**6-phosphogluconate dehydrogenase, decarboxylating (EC 1.1.1.44) (BT_1222), Bacteroides thetaiotaomicron**

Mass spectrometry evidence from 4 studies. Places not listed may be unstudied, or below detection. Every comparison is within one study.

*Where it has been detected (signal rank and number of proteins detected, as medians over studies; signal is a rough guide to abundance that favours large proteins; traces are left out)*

* cultured cells (Bacteroides thetaiotaomicron with Agathobacter rectalis)	#190 of 2000 (1 study)
* cultured cells	#230 of 1900 (4 studies, 68 to 560)

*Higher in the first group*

* Bacteroides thetaiotaomicron VPI-5482 cultures in minimal medium | egg-white protein vs glucose as sole carbon source | 2.2-fold (n=3)
* Bacteroides thetaiotaomicron VPI-5482 cultures in minimal medium | mucin vs glucose as sole carbon source | 1.9-fold (n=3)
* Bacteroides thetaiotaomicron VPI-5482 cultures in minimal medium | soy protein vs glucose as sole carbon source | 1.7-fold (n=3)
* Bacteroides thetaiotaomicron VPI-5482 cultures in minimal medium | egg-white protein vs yeast protein as sole carbon source | 1.6-fold (n=4)